## RCN1 Reticulocalbin 1, Macaca fascicularis [A0A2K5UMV2]

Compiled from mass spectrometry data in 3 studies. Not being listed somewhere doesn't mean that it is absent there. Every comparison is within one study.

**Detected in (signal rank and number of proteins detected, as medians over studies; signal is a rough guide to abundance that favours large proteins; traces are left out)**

cerebral cortex — rank 1800 of 5300 (1 study)
liver — rank 1800 of 4300 (1 study)
spinal cord — rank 2100 of 5200 (1 study)

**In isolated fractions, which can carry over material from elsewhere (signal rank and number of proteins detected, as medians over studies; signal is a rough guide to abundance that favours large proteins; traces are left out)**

cerebral cortex, synaptosomes — rank 340 of 7900 (1 study)